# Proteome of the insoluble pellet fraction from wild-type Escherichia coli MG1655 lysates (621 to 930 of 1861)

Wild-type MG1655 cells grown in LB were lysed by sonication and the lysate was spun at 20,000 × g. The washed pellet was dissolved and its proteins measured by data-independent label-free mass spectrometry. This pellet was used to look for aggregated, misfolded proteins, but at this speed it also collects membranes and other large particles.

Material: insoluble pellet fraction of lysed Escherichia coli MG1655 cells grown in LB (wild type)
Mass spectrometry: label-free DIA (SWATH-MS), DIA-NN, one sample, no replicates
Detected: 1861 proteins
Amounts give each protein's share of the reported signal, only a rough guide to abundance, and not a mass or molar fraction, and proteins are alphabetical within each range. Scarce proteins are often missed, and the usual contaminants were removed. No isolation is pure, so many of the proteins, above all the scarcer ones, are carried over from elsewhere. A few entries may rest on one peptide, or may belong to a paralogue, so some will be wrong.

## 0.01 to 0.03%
Aconitate hydratase A (acnA); Probable acrylyl-CoA reductase AcuI (acuI): annotated in: cytoplasm; Adenosine deaminase (add); Adenine phosphoribosyltransferase (apt): annotated in: cytoplasm; Phospho-2-dehydro-3-deoxyheptonate aldolase, Phe-sensitive (aroG); Shikimate kinase 1 (aroK): annotated in: cytoplasm; Putative ABC transporter arginine-binding protein 2 (artI): annotated in: periplasm; Arginine transport ATP-binding protein ArtP (artP): annotated in: cell inner membrane; Arginine ABC transporter permease protein ArtQ (artQ): annotated in: cell inner membrane; Protein AsmA (asmA): annotated in: cell inner membrane; ATP synthase subunit a (atpB): annotated in: cell inner membrane; Periplasmic beta-glucosidase (bglX): annotated in: periplasm; Carbonic anhydrase 2 (can); Cytochrome c-type biogenesis protein CcmE (ccmE): annotated in: cell inner membrane; Cytidine deaminase (cdd); Colicin I receptor (cirA): annotated in: cell outer membrane; ATP-dependent Clp protease ATP-binding subunit ClpA (clpA); Chaperedoxin (cnoX); Sigma factor-binding protein Crl (crl): annotated in: cytoplasm; Carbon storage regulator (csrA): annotated in: cytoplasm; Peptide transporter CstA (cstA): annotated in: cell inner membrane; Glutathione/L-cysteine transport system ATP-binding/permease protein CydD (cydD): annotated in: cell inner membrane; Cysteine--tRNA ligase (cysS): annotated in: cytoplasm; C4-dicarboxylic acid transporter DauA (dauA): annotated in: cell inner membrane; dCTP deaminase (dcd); Peptide deformylase (def); Deoxyribose-phosphate aldolase (deoC): annotated in: cytoplasm.
Diacylglycerol kinase (dgkA): annotated in: cell inner membrane; Co-chaperone protein DjlA (djlA): annotated in: cell inner membrane; RNA polymerase-binding transcription factor DksA (dksA): annotated in: cytoplasm; Beta sliding clamp (dnaN): annotated in: cytoplasm; Thiol:disulfide interchange protein DsbE (dsbE): annotated in: cell inner membrane; Dipeptide and tripeptide permease A (dtpA): annotated in: cell inner membrane; Deoxyuridine 5'-triphosphate nucleotidohydrolase (dut): annotated in: cytoplasm; Endo-type membrane-bound lytic murein transglycosylase A (emtA): annotated in: cell outer membrane; Enterobactin synthase component F (entF): annotated in: cytoplasm; Fructose-bisphosphate aldolase class 1 (fbaB): annotated in: cytoplasm; Fructose-1,6-bisphosphatase class 1 (fbp): annotated in: cytoplasm; Protein FdhE (fdhE): annotated in: cytoplasm; Fumarate and nitrate reduction regulatory protein (fnr): annotated in: cytoplasm; GTP cyclohydrolase 1 (folE); Dihydroneopterin triphosphate 2'-epimerase (folX); Esterase FrsA (frsA); 1-phosphofructokinase (fruK); Cell division protein FtsL (ftsL): annotated in: cell inner membrane; Signal recognition particle receptor FtsY (ftsY): annotated in: cell inner membrane and cytoplasm; Galactokinase (galK): annotated in: cytoplasm; Aldose 1-epimerase (galM): annotated in: cytoplasm; Quinoprotein glucose dehydrogenase (gcd): annotated in: cell inner membrane; Guanine/hypoxanthine permease GhxP (ghxP/ghxQ): annotated in: cell inner membrane; Glucokinase (glk): annotated in: cytoplasm; Bifunctional protein GlmU (glmU): annotated in: cytoplasm; Glutamine--tRNA ligase (glnS): annotated in: cytoplasm; Anaerobic glycerol-3-phosphate dehydrogenase subunit A (glpA): annotated in: cell inner membrane.
Anaerobic glycerol-3-phosphate dehydrogenase subunit B (glpB): annotated in: cell inner membrane; Anaerobic glycerol-3-phosphate dehydrogenase subunit C (glpC): annotated in: cell inner membrane; Guanylate kinase (gmk): annotated in: cytoplasm; Glutaredoxin 4 (grxD): annotated in: cytoplasm; Glutathione synthetase (gshB); GMP reductase (guaC); DNA gyrase subunit A (gyrA): annotated in: cytoplasm; DNA gyrase subunit B (gyrB): annotated in: cytoplasm; Acid stress chaperone HdeB (hdeB): annotated in: periplasm; Protoporphyrinogen IX dehydrogenase [quinone] (hemG): annotated in: cell inner membrane; Hypoxanthine phosphoribosyltransferase (hpt): annotated in: cytoplasm; Chaperone protein HscA (hscA); Type I restriction enzyme EcoKI methylase subunit (hsdM); Heat shock protein HslJ (hslJ); Small heat shock protein IbpB (ibpB): annotated in: cytoplasm; Integration host factor subunit beta (ihfB): annotated in: cytoplasm; Iron-sulfur cluster assembly scaffold protein IscU (iscU); 4-hydroxy-3-methylbut-2-en-1-yl diphosphate synthase (flavodoxin) (ispG); 4-hydroxy-3-methylbut-2-enyl diphosphate reductase (ispH); Beta-galactosidase (lacZ); Lipopolysaccharide assembly protein A (lapA): annotated in: cell inner membrane; D-lactate dehydrogenase (ldhA); Lipophilic envelope-spanning tunnel protein B (letB): annotated in: cell inner membrane; LexA repressor (lexA); Apolipoprotein N-acyltransferase (lnt): annotated in: cell inner membrane; Lipopolysaccharide export system permease protein LptG (lptG): annotated in: cell inner membrane; Lipid A biosynthesis lauroyltransferase (lpxL): annotated in: cell inner membrane.
S-ribosylhomocysteine lyase (luxS); NAD-dependent malic enzyme (maeA); NADP-dependent malic enzyme (maeB); Maltose/maltodextrin transport system permease protein MalG (malG): annotated in: cell inner membrane; Mannose-6-phosphate isomerase (manA): annotated in: cytoplasm; Macrodomain Ori protein (maoP); Multidrug resistance protein MdtF (mdtF): annotated in: cell inner membrane; Alpha-galactosidase (melA); 1,4-dihydroxy-2-naphthoyl-CoA synthase (menB); Methionine--tRNA ligase (metG): annotated in: cytoplasm; tRNA-2-methylthio-N(6)-dimethylallyladenosine synthase (miaB): annotated in: cytoplasm; Cell division topological specificity factor (minE); Endolytic murein transglycosylase (mltG): annotated in: cell inner membrane; UDP-N-acetylmuramate--L-alanyl-gamma-D-glutamyl-meso-2,6-diaminoheptandioate ligase (mpl): annotated in: secreted; Penicillin-binding protein 1A (mrcA): annotated in: cell inner membrane; Penicillin-binding protein 1B (mrcB): annotated in: cell inner membrane; Mechanosensitive channel MscK (mscK): annotated in: cell inner membrane; Mlc titration factor A (mtfA): annotated in: cytoplasm; UDP-N-acetylglucosamine 1-carboxyvinyltransferase (murA): annotated in: cytoplasm; NH(3)-dependent NAD(+) synthetase (nadE); Sialic acid transporter NanT (nanT): annotated in: cell inner membrane; Periplasmic nitrate reductase (napA): annotated in: periplasm; Ferredoxin-type protein NapG (napG): annotated in: periplasm; Nitrate/nitrite response regulator protein NarL (narL); Oxygen-insensitive NAD(P)H nitroreductase (nfsB); Fe/S biogenesis protein NfuA (nfuA); Na(+)/H(+) antiporter NhaB (nhaB): annotated in: cell inner membrane.
Ribonucleoside-diphosphate reductase 1 subunit beta (nrdB); Anaerobic ribonucleoside-triphosphate reductase (nrdD); Transcriptional repressor NrdR (nrdR); NADH-quinone oxidoreductase subunit L (nuoL): annotated in: cell inner membrane; GTPase ObgE/CgtA (obgE): annotated in: cytoplasm; DNA-binding dual transcriptional regulator OmpR (ompR): annotated in: cytoplasm; Oligopeptide transport system permease protein OppC (oppC): annotated in: cell inner membrane; Oligopeptide transport ATP-binding protein OppD (oppD): annotated in: cell inner membrane; Erythronate-4-phosphate dehydrogenase (pdxB): annotated in: cytoplasm; Cytosol aminopeptidase (pepA); 6-phosphogluconolactonase (pgl); Phosphatidylglycerophosphatase C (pgpC): annotated in: cell inner membrane; CDP-diacylglycerol--glycerol-3-phosphate 3-phosphatidyltransferase (pgsA): annotated in: cell inner membrane; Transcriptional regulatory protein PhoP (phoP): annotated in: cytoplasm; Metalloprotease PmbA (pmbA): annotated in: cytoplasm; DNA polymerase I (polA); Spermidine/putrescine transport system permease protein PotC (potC): annotated in: cell inner membrane; Phosphoenolpyruvate carboxylase (ppc); Pyrimidine/purine nucleotide 5'-monophosphate nucleosidase (ppnN); NAD-dependent dihydropyrimidine dehydrogenase subunit PreA (preA); Peptide chain release factor RF3 (prfC): annotated in: cytoplasm; Glutamate 5-kinase (proB): annotated in: cytoplasm; Pyrroline-5-carboxylate reductase (proC): annotated in: cytoplasm; Glycine betaine/proline betaine transport system permease protein ProW (proW): annotated in: cell inner membrane; Adenylosuccinate lyase (purB); HTH-type transcriptional repressor PurR (purR); Dihydroorotase (pyrC).
Uridylate kinase (pyrH): annotated in: cytoplasm; Ribosome-associated inhibitor A (raiA); RNA polymerase-associated protein RapA (rapA); Ribose import permease protein RbsC (rbsC): annotated in: cell inner membrane; Phosphotransferase RcsD (rcsD): annotated in: cell inner membrane; Recombination-associated protein RdgC (rdgC): annotated in: cytoplasm and nucleoid; Riboflavin synthase (ribC); Ribosomal protein uS12 methylthiotransferase RimO (rimO): annotated in: cytoplasm; Ribosomal large subunit pseudouridine synthase B (rluB); Exoribonuclease 2 (rnb): annotated in: cytoplasm; Regulator of ribonuclease activity B (rraB): annotated in: cytoplasm; Ribosomal silencing factor RsfS (rsfS): annotated in: cytoplasm; Ribosomal RNA small subunit methyltransferase A (rsmA): annotated in: cytoplasm; Ribosomal small subunit pseudouridine synthase A (rsuA); L-serine dehydratase 2 (sdaB); Phosphoserine aminotransferase (serC): annotated in: cytoplasm; SsrA-binding protein (smpB): annotated in: cytoplasm; N-methyl-L-tryptophan oxidase (solA); Agmatinase (speB); PTS system glucitol/sorbitol-specific EIIA component (srlB): annotated in: cytoplasm; Stringent starvation protein B (sspB); Soluble pyridine nucleotide transhydrogenase (sthA): annotated in: cytoplasm; Nus factor SuhB (suhB): annotated in: cytoplasm; Transaldolase A (talA/talB): annotated in: cytoplasm; Translocation and assembly module subunit TamB (tamB): annotated in: cell inner membrane; Propionate kinase (tdcD); Threonine synthase (thrC).
tRNA (guanine-N(7)-)-methyltransferase (trmB); Probable protein kinase UbiB (ubiB): annotated in: cell inner membrane; 3-demethoxyubiquinol 3-hydroxylase (ubiF): annotated in: cytoplasm; 2-octaprenylphenol hydroxylase (ubiI): annotated in: cytoplasm; Ubiquinone biosynthesis accessory factor UbiT (ubiT); Uridine kinase (udk): annotated in: cytoplasm; Uronate isomerase (uxaC); 3-deoxy-D-manno-octulosonic acid transferase (waaA): annotated in: cell inner membrane; Putative lipopolysaccharide heptosyltransferase 4 (waaU); UDP-N-acetyl-D-mannosaminuronic acid transferase (wecG); Exodeoxyribonuclease 7 small subunit (xseB): annotated in: cytoplasm; Uncharacterized protein YaiW (yaiW); Putative cation/proton antiporter YbaL (ybaL): annotated in: cell inner membrane; Uncharacterized oxidoreductase YbbO (ybbO); Mechanosensing system component YbdG (ybdG): annotated in: cell inner membrane; Probable L,D-transpeptidase YbiS (ybiS): annotated in: periplasm; Putative transport protein YbjL (ybjL): annotated in: cell membrane; UPF0145 protein YbjQ (ybjQ); UPF0434 protein YcaR (ycaR); Putative Lon protease homolog (ycbZ); Chaperone protein YcdY (ycdY); UPF0259 membrane protein YciC (yciC): annotated in: cell inner membrane; Uncharacterized oxidoreductase YciK (yciK); Oxidoreductase YdhF (ydhF); Putative glucose-6-phosphate 1-epimerase (yeaD); Uncharacterized lipoprotein YeaY (yeaY): annotated in: cell membrane; Isochorismatase family protein YecD (yecD).
Elongation factor P-like protein (yeiP); Uncharacterized ABC transporter ATP-binding protein YejF (yejF/oppD); Uncharacterized lipoprotein YgeR (ygeR): annotated in: cell inner membrane; Uncharacterized protein YggT (yggT): annotated in: cell membrane; Protein YhgF (yhgF); Uncharacterized protein YhhM (yhhM); Inner membrane protein YhjD (yhjD): annotated in: cell inner membrane; Der GTPase-activating protein YihI (yihI); Uncharacterized electron transport protein YkgF (ykgF); Inner membrane protein YlaC (ylaC): annotated in: cell inner membrane; UPF0257 lipoprotein YnfC (ynfC): annotated in: cell membrane; Sensor histidine kinase YpdA (ypdA/clpB/cusC): annotated in: cell inner membrane; Inner membrane transport protein YqeG (yqeG): annotated in: cell inner membrane; Cell division protein YtfB (ytfB): annotated in: cell inner membrane; Cell division protein ZipA (zipA): annotated in: cell inner membrane.

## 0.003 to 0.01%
Bifunctional protein Aas (aas): annotated in: cell inner membrane; HTH-type transcriptional repressor AllR (allR); Cellulose biosynthesis protein BcsG (bcsG): annotated in: cell inner membrane; Cytochrome c-type biogenesis protein CcmH (ccmH): annotated in: cell inner membrane; Cyclopropane-fatty-acyl-phospholipid synthase (cfa): annotated in: cytoplasm; Cardiolipin synthase A (clsA): annotated in: cell inner membrane; Copper-exporting P-type ATPase (copA): annotated in: cell inner membrane and cytoplasm; 2',3'-cyclic-nucleotide 2'-phosphodiesterase/3'-nucleotidase (cpdB): annotated in: periplasm; Cell division coordinator CpoB (cpoB): annotated in: periplasm; Transcriptional regulatory protein CpxR (cpxR): annotated in: cytoplasm; Catabolite repressor/activator (cra); Protein CreA (creA); Thiosulfate-binding protein (cysP): annotated in: periplasm; Sulfate transporter CysZ (cysZ): annotated in: cell inner membrane; Dipeptidyl carboxypeptidase (dcp): annotated in: cytoplasm; D-alanine--D-alanine ligase B (ddlB): annotated in: cytoplasm; Chromosomal replication initiator protein DnaA (dnaA): annotated in: cytoplasm and nucleoid.
Disulfide bond formation protein B (dsbB): annotated in: cell inner membrane; 1-deoxy-D-xylulose-5-phosphate synthase (dxs); Probable GTP-binding protein EngB (engB); HTH-type transcriptional repressor FabR (fabR): annotated in: cytoplasm; Ferrienterobactin receptor (fepA): annotated in: cell outer membrane; Catecholate siderophore receptor Fiu (fiu): annotated in: cell outer membrane; NAD(P)H-flavin reductase (fre); DNA translocase FtsK (ftsK): annotated in: cell inner membrane; L-fucose mutarotase (fucU): annotated in: cytoplasm; Fumarate hydratase class I, anaerobic (fumB); 2-hydroxy-3-oxopropionate reductase (garR); Glyoxylate/hydroxypyruvate reductase B (ghrB): annotated in: cytoplasm; Glycerol dehydrogenase (gldA); Glutamine-binding periplasmic protein (glnH): annotated in: periplasm; Glycerol-3-phosphate regulon repressor (glpR); Glutathione reductase (gor): annotated in: cytoplasm; L-glyceraldehyde 3-phosphate reductase (gpr).
High frequency lysogenization protein HflD (hflD): annotated in: cytoplasm and cell inner membrane; Purine nucleoside phosphoramidase (hinT); Catalase HPII (katE): annotated in: cytoplasm; HTH-type transcriptional regulator KdgR (kdgR): annotated in: cytoplasm; Lipopolysaccharide assembly protein B (lapB): annotated in: cell inner membrane; Lipoprotein-releasing system transmembrane protein LolE (lolE): annotated in: cell inner membrane; Acyl-[acyl-carrier-protein]--UDP-N-acetylglucosamine O-acyltransferase (lpxA): annotated in: cytoplasm; Low specificity L-threonine aldolase (ltaE); Maltose regulon regulatory protein MalI (malI); 4-alpha-glucanotransferase (malQ): annotated in: cytoplasm; Methionine aminopeptidase (map); Multidrug resistance protein MdtK (mdtK): annotated in: cell inner membrane; Methionine import ATP-binding protein MetN (metN): annotated in: cell inner membrane; Intermembrane phospholipid transport system binding protein MlaC (mlaC): annotated in: periplasm; Molybdopterin molybdenumtransferase (moeA); Molybdopterin adenylyltransferase (mog); Peptidoglycan D,D-transpeptidase MrdA (mrdA): annotated in: cell inner membrane.
Chromosome partition protein MukE (mukE): annotated in: cytoplasm and nucleoid; N-acetylglucosamine-6-phosphate deacetylase (nagA); Lipoprotein 28 (nlpA): annotated in: cell inner membrane; NADH-quinone oxidoreductase subunit J (nuoJ): annotated in: cell inner membrane; Osmotically-inducible protein Y (osmY): annotated in: periplasm; Polyamine export protein (paeA): annotated in: cell inner membrane; Pyridoxine 5'-phosphate synthase (pdxJ): annotated in: cytoplasm; Peptidase E (pepE): annotated in: cytoplasm; Pyruvate formate-lyase 1-activating enzyme (pflA): annotated in: cytoplasm; Low-affinity putrescine importer PlaP (plaP): annotated in: cell inner membrane; Pyruvate dehydrogenase [ubiquinone] (poxB): annotated in: cell inner membrane; Phage shock protein C (pspC): annotated in: cell inner membrane; Formyltetrahydrofolate deformylase (purU); Bifunctional protein PutA (putA); Sodium/proline symporter (putP): annotated in: cell inner membrane; Protein QmcA (qmcA): annotated in: cell inner membrane; Ribonuclease 3 (rnc): annotated in: cytoplasm.
Ribulose-phosphate 3-epimerase (rpe); Ribosomal RNA small subunit methyltransferase C (rsmC): annotated in: cytoplasm; Ribosomal RNA small subunit methyltransferase H (rsmH): annotated in: cytoplasm; Ion-translocating oxidoreductase complex subunit G (rsxG): annotated in: cell inner membrane; Probable ABC transporter periplasmic-binding protein SapA (sapA): annotated in: periplasm; ATP-dependent RNA helicase SrmB (srmB): annotated in: cytoplasm; 3-mercaptopyruvate sulfurtransferase (sseA): annotated in: cytoplasm; Tol-Pal system protein TolA (tolA): annotated in: cell inner membrane; DNA topoisomerase 1 (topA); tRNA N6-adenosine threonylcarbamoyltransferase (tsaD): annotated in: cytoplasm; tRNA-cytidine(32) 2-sulfurtransferase (ttcA): annotated in: cytoplasm; Ubiquinone biosynthesis O-methyltransferase (ubiG): annotated in: cytoplasm; USG-1 protein (usg); Protein UshA (ushA): annotated in: periplasm; Exodeoxyribonuclease III (xthA); Putative RNA-binding protein YbcJ (ybcJ); Probable ATP-binding protein YbiT (ybiT).
Uncharacterized protein YbjX (ybjX); Probable hydrolase YcaC (ycaC); Ribosomal protein S12 methylthiotransferase accessory factor YcaO (ycaO); UPF0502 protein YceH (yceH); UPF0283 membrane protein YcjF (ycjF): annotated in: cell inner membrane; Protein YdhQ (ydhQ); D-2-hydroxyglutarate dehydrogenase (ydiJ); Uncharacterized protein YdiY (ydiY); Probable transcriptional regulatory protein YebC (yebC): annotated in: cytoplasm; Phosphodiesterase YfcE (yfcE); Uncharacterized tRNA/rRNA methyltransferase YfiF (yfiF); Uncharacterized protein YggL (yggL); Putative lipoprotein AcfD homolog (yghJ): annotated in: cell inner membrane; Putative acid--amine ligase YgiC (ygiC); Protein YhfA (yhfA); Uncharacterized protein YibQ (yibQ); Uncharacterized protein YibT (yibT).
Zinc chaperone YjiA (yjiA); Putative dehydratase subunit YjiM (yjiM); Uncharacterized protein YqjK (yqjK); Putative membrane protein IgaA homolog (yrfF): annotated in: cell inner membrane.